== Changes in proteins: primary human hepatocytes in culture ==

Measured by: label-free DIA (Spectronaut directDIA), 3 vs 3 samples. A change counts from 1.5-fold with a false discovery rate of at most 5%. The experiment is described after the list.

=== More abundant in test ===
JUN: 2.9-fold, 3/3 agree; CEP170: 2.8-fold, 3/3 agree; ATF3: 2-fold, 3/3 agree; PPP1R1A: 1.9-fold, 3/3 agree; SLC25A31: 1.9-fold, 3/3 agree; GCSH: 1.7-fold, 3/3 agree; LRG1: 1.7-fold, 3/3 agree; UQCC4: 1.7-fold, 3/3 agree; HLA-DRA: 1.6-fold, 3/3 agree; SOD1: 1.6-fold, 3/3 agree; DTNBP1: 1.5-fold, 3/3 agree; NDRG2: 1.5-fold, 3/3 agree.

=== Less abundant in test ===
TRPC4AP: 8.8-fold, 2/2 agree; AHR: 8.1-fold, 2/2 agree; CYP1A1: 6.8-fold, 3/3 agree; HNF4A: 5.3-fold, 3/3 agree; SGK2: 4.9-fold, 3/3 agree; RTL8C: 4.7-fold, 2/2 agree; MCRIP2: 4.4-fold, 3/3 agree; MROH1: 4.3-fold, 2/2 agree; SDC1: 4-fold, 3/3 agree; FADS2: 3.9-fold, 3/3 agree; TMBIM6: 3.9-fold, 3/3 agree.
MED23: 3.6-fold, 3/3 agree; FADS1: 3.6-fold, 3/3 agree; IFI44: 3.4-fold, 3/3 agree; FAT1: 3.3-fold, 2/2 agree; MRFAP1: 3.3-fold, 2/2 agree; SCD: 3.1-fold, 3/3 agree; TRMT61A: 3.1-fold, 3/3 agree; CAV1: 3.1-fold, 3/3 agree; FTL: 3-fold, 3/3 agree; CALCOCO2: 3-fold, 2/2 agree; TAT: 2.9-fold, 3/3 agree.
TGFBI: 2.8-fold, 3/3 agree; MLF2: 2.7-fold, 3/3 agree; TDO2: 2.7-fold, 3/3 agree; TSEN34: 2.7-fold, 3/3 agree; PIGR: 2.7-fold, 3/3 agree; CDK5RAP1: 2.6-fold, 2/2 agree; ETNK1: 2.6-fold, 2/2 agree; MAGED2: 2.6-fold, 3/3 agree; G0S2: 2.6-fold, 3/3 agree; PXDC1: 2.6-fold, 3/3 agree; ZFAND6: 2.6-fold, 3/3 agree.
MORF4L1: 2.6-fold, 3/3 agree; TCEAL4: 2.5-fold, 3/3 agree; THBS1: 2.4-fold, 3/3 agree; JAK1: 2.4-fold, 3/3 agree; COQ8B: 2.4-fold, 3/3 agree; RBIS: 2.3-fold, 3/3 agree; CEBPA: 2.3-fold, 3/3 agree; MCM3: 2.3-fold, 2/2 agree; TMEM161A: 2.3-fold, 3/3 agree; ANGPTL3: 2.3-fold, 3/3 agree; GOLM1: 2.3-fold, 3/3 agree.
MBD4: 2.3-fold, 2/2 agree; PRORP: 2.3-fold, 3/3 agree; FTH1: 2.2-fold, 3/3 agree; POLRMT: 2.2-fold, 3/3 agree; EPPK1: 2.2-fold, 3/3 agree; MINK1: 2.2-fold, 3/3 agree; ALAS1: 2.2-fold, 3/3 agree; SARAF: 2.2-fold, 3/3 agree; RBPMS: 2.2-fold, 3/3 agree; FASTKD5: 2.1-fold, 3/3 agree; NRBP1: 2.1-fold, 3/3 agree.
ATG9A: 2.1-fold, 3/3 agree; GLT8D1: 2.1-fold, 3/3 agree; RARRES2: 2.1-fold, 3/3 agree; MORF4L2: 2.1-fold, 3/3 agree; PTPRK: 2.1-fold, 3/3 agree; WEE1: 2.1-fold, 3/3 agree; TRIM22: 2.1-fold, 3/3 agree; PEDS1: 2.1-fold, 3/3 agree; AKAP12: 2.1-fold, 3/3 agree; CCN1: 2.1-fold, 3/3 agree; SGF29: 2.1-fold, 3/3 agree.
NOP9: 2-fold, 3/3 agree; DHX58: 2-fold, 3/3 agree; ERF: 2-fold, 3/3 agree; GLTPD2: 1.9-fold, 3/3 agree; PRG4: 1.9-fold, 3/3 agree; LRP10: 1.9-fold, 3/3 agree; HGFAC: 1.9-fold, 3/3 agree; RIOK2: 1.9-fold, 3/3 agree; NHSL3: 1.9-fold, 3/3 agree; CRTC2: 1.9-fold, 2/2 agree; IRF2BP2: 1.9-fold, 3/3 agree.
GGCX: 1.9-fold, 3/3 agree; MYBBP1A: 1.9-fold, 3/3 agree; LRRC41: 1.9-fold, 3/3 agree; PHLDA1: 1.9-fold, 3/3 agree; PALLD: 1.9-fold, 3/3 agree; RIPOR1: 1.9-fold, 3/3 agree; DSG2: 1.9-fold, 3/3 agree; APP: 1.8-fold, 3/3 agree; PSME3IP1: 1.8-fold, 3/3 agree; NSA2: 1.8-fold, 3/3 agree; TEP1: 1.8-fold, 3/3 agree.
CIDEB: 1.8-fold, 3/3 agree; CTNNAL1: 1.8-fold, 3/3 agree; TRAF1: 1.8-fold, 3/3 agree; TNIP1: 1.8-fold, 3/3 agree; CD151: 1.8-fold, 3/3 agree; BUD23: 1.8-fold, 3/3 agree; CTIF: 1.8-fold, 3/3 agree; SZRD1: 1.8-fold, 3/3 agree; NELFE: 1.8-fold, 3/3 agree; RRN3P2/RRN3: 1.8-fold, 3/3 agree; MET: 1.8-fold, 3/3 agree.
TRIM47: 1.7-fold, 3/3 agree; FN1: 1.7-fold, 3/3 agree; PROS1: 1.7-fold, 3/3 agree; CBLC: 1.7-fold, 3/3 agree; IGFBP2: 1.7-fold, 3/3 agree; CPEB4: 1.7-fold, 3/3 agree; PARP4: 1.7-fold, 3/3 agree; CHCHD2: 1.7-fold, 3/3 agree; POLR3C: 1.7-fold, 3/3 agree; DDX28: 1.7-fold, 3/3 agree; OPTN: 1.7-fold, 3/3 agree.
ASDURF: 1.6-fold, 3/3 agree; SERPINE1: 1.6-fold, 3/3 agree; GPC6: 1.6-fold, 3/3 agree; CYP2C18: 1.6-fold, 3/3 agree; SQSTM1: 1.6-fold, 3/3 agree; PROSER2: 1.6-fold, 3/3 agree; ECSIT: 1.6-fold, 3/3 agree; UBXN6: 1.6-fold, 3/3 agree; RELB: 1.6-fold, 3/3 agree; NDUFAF1: 1.6-fold, 3/3 agree; AMBP: 1.6-fold, 3/3 agree.
GLG1: 1.6-fold, 3/3 agree; SLC6A1: 1.6-fold, 3/3 agree; APLP2: 1.6-fold, 3/3 agree; CPD: 1.6-fold, 3/3 agree; FLNA: 1.6-fold, 3/3 agree; EPS8: 1.6-fold, 3/3 agree; PARP14: 1.6-fold, 3/3 agree; NSUN5: 1.6-fold, 3/3 agree; F2: 1.6-fold, 3/3 agree; SDC4: 1.6-fold, 3/3 agree; POLR2L: 1.6-fold, 3/3 agree.
HMGCS1: 1.6-fold, 3/3 agree; RPL7L1: 1.6-fold, 3/3 agree; UCKL1: 1.6-fold, 3/3 agree; HTRA1: 1.6-fold, 3/3 agree; TAF7: 1.5-fold, 3/3 agree; ARHGEF2: 1.5-fold, 3/3 agree; FNDC3B: 1.5-fold, 3/3 agree; PGLYRP2: 1.5-fold, 3/3 agree; UBL5: 1.5-fold, 3/3 agree; PROC: 1.5-fold, 3/3 agree; NOC3L: 1.5-fold, 3/3 agree.
TCF25: 1.5-fold, 3/3 agree; ZC3HC1: 1.5-fold, 3/3 agree; TXLNG: 1.5-fold, 3/3 agree; DAP3: 1.5-fold, 3/3 agree; TNK1: 1.5-fold, 3/3 agree; GABARAPL2: 1.5-fold, 3/3 agree; WDR55: 1.5-fold, 3/3 agree; LAMC1: 1.5-fold, 3/3 agree; ABCB1: 1.5-fold, 3/3 agree; ITIH3: 1.5-fold, 3/3 agree; LAMB2: 1.5-fold, 3/3 agree.
CLU: 1.5-fold, 3/3 agree.

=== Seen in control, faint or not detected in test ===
VASN: 3/3 replicates; CCN2: 3/3 replicates; CALML4: 3/3 replicates; AGRN: 3/3 replicates; SEMA4B: 3/3 replicates; ITPRIPL2: 3/3 replicates; SLC40A1: 3/3 replicates; USP22: 3/3 replicates; SLC41A2: 3/3 replicates; ZNF528/ZNF841/ZNF502: 3/3 replicates.

What differed: diclofenac (6 h) vs untreated. Cultured primary human hepatocytes were exposed to diclofenac for 6 hours and compared with untreated cells. Diclofenac is a non-steroidal anti-inflammatory drug that inhibits cyclooxygenases. It is also a known cause of drug-induced liver injury, partly through reactive metabolites formed in hepatocytes.

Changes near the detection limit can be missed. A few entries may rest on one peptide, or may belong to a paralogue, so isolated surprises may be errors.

The stress-responsive transcription factors JUN and ATF3 rise, whereas the aryl hydrocarbon receptor and its target CYP1A1 fall sharply, as does the hepatocyte master regulator HNF4A. The fatty-acid desaturases SCD, FADS1 and FADS2 are all lower, as are ferritin light chain and tyrosine aminotransferase. Some of the proteins that decrease, notably CYP1A1 and HNF4A, are also lower in other treated groups, so not every change here is unique to diclofenac.